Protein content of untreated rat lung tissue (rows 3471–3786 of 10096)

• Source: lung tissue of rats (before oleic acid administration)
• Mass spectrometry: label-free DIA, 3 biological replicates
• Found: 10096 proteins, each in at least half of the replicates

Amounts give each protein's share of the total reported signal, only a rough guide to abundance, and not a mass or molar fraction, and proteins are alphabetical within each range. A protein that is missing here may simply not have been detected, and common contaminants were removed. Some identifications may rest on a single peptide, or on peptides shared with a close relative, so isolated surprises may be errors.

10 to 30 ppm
• Abcc3
• Abcd2
• Acox3
• Acp2
• Acss2
• Add2
• Adgrl2
• Adrm1
• Agap3
• Agpat4
• Akap7
• Alyref
• Ano1
• Ap3s1
• Ap3s2
• Apip
• Apoa2
• Apol11a
• Apoo
• Arhgap18
• Arsl
• Atg2b
• Atl2
• Atp7a
• Bcas2
• Bcl10
• Birc6
• Bloc1s1
• Bmp2k
• Bmpr2
• Bnip1
• Bphl
• C1h11orf58
• C4b
• C8b
• Camlg
• Camsap2
• Casp7
• Ccdc120
• Ccdc124
• Ccdc6
• Cd22
• Cdk2ap1
• Cers2
• Cers6
• Cfap418
• Cfhr1
• Chchd6
• Chtopl1
• Ciao2b
• Cisd2
• Cisd3
• Clcc1
• Cntn1
• Col12a1
• Coq8a
• Cox7b
• Cpamd8
• Cpsf3
• Cpsf7
• Crebbp
• Cstf1
• Ctc1
• Cth
• Cul1
• Cwf19l1
• Cybc1
• Cyp4v2
• D2hgdh
• Dcaf8
• Dctn6
• Ddx3y
• Ddx50
• Dennd10
• Derl3
• Dgka
• Dhcr7
• Dmxl2
• Dnajc11
• Dnmbp
• Dnmt1
• Dock9
• Dok3
• Dpp8
• Dynlrb2
• Efnb2
• Eif2b1
• Eif2d
• Eif3m
• Elapor1
• Elovl5
• Emc7
• Emilin1
• ENSRNOG00000063256
• ENSRNOG00000065855
• ENSRNOG00000066380
• ENSRNOG00000070812
• ENSRNOG00000071026
• Epha1
• Erlin1
• Exosc10
• Faap100
• Fads1
• Fam91a1
• Far1
• Fbln2
• Fhl2
• Foxk1
• Frmd4a
• Fzd2
• Gcc2
• Gdpd1
• Gigyf2
• Gne
• Gnl2
• Gp5
• Gpcpd1
• Gphn
• Gprin3
• Grhpr
• Gsk3b
• Gtpbp1
• Gulp1
• Hacd2
• Hbs1l
• Hdac4
• Hdac8
• Heatr5b
• Hectd1
• Hexim1
• Hs1bp3
• Hsdl1
• Hspb2
• Htt
• Ifitm2
• Igfbp4
• Inpp5d
• Irak1
• Irf2bp2
• Itga2
• Itgal
• Itgb6
• Itpr1
• Jak1
• Jak2
• Kdm1a
• Klhdc4
• Kmt2c
• Lcmt1
• Ldlrap1
• Leo1
• Letmd1
• Lig3
• Lipa
• Lman2l
• Lrrc40
• Lrrk2
• Lsm1
• Ltbp2
• Lzic
• Man1a2
• Map2k2
• Map3k3
• Map3k5
• Marchf5
• Mat1a
• Mcm4
• Mfsd10
• Mical2
• Mios
• Mkrn2
• Mrto4
• Msi2
• Msrb3
• Mt-nd2
• Mtfp1
• Mtmr1
• Mtus1
• Mycbp2
• Myct1
• Ncf1
• Ncf2
• Nckap5
• Ndel1
• Nfyb
• Nhsl1
• Nop58
• Nrbp1
• Nudt14
• Nudt3
• Nup35
• Nup37
• Nup88
• Nxf1
• Nxt1
• Otud4
• Otulin
• Oxr1
• P3h3
• Pank4
• Papola
• Parp9
• Pbld
• Pcid2
• Pcm1
• Peak1
• Pggt1b
• Phf2
• Pi16
• Pik3r1
• Pik3r4
• Pip4k2c
• Pip5k1a
• Pitpnc1
• Pitpnm2
• Pkp2
• Plaat3
• Plekhm2
• Pltp
• Pnpo
• Pomk
• Prkaa2
• Prkd3
• Prkra
• Prodh
• Prss23
• Ptk2b
• Ptp4a2
• Ptpn2
• Pxdc1
• Pym1
• Qki
• Rab33b
• Rab8a
• Rabggta
• Rabl6
• Ralgapa1
• Ralgapb
• Ralgdsl2
• Rapgef2
• Rasa3
• Rbbp5
• Rbck1
• Rere
• Rgs12
• Ripk1
• Ripk2
• Rnase4
• Rpl37a
• Rps15a-ps3
• Rwdd4
• Ryr2
• Sash1
• Scamp4
• Scarf2
• Scyl1
• Selenoo
• Sh3d19
• Sidt2
• Sirt2
• Sirt5
• Slc12a9
• Slc67a1
• Slirp
• Smad5
• Smarcb1
• Snx7
• Sorbs1
• Sorcs2
• Sptlc2
• Srgap2
• Stab1
• Stam2
• Stard10
• Stx5
• Sun1
• Syde1
• Tamalin
• Tamm41
• Tanc1
• Taok1
• Tatdn1
• Tbce
• Tbxas1
• Tcirg1
• Tgfb1
• Tie1
• Tmem263
• Tmppe
• Trappc1
• Trappc10
• Trappc11
• Txnrd2
• Uba7
• Uck1
• Ugdh
• Urah
• Usf2
• Usp4
• Usp47
• Vamp5
• Vcan
• Vipas39
• Vps8
• Vrk1
• Wdr11
• Wdr37
• Wdr91
• Wipi2
• Wls
• Yipf5
• Zc3h13
• Zc3h4
• Zdhhc17
• Zfr
• Zmat2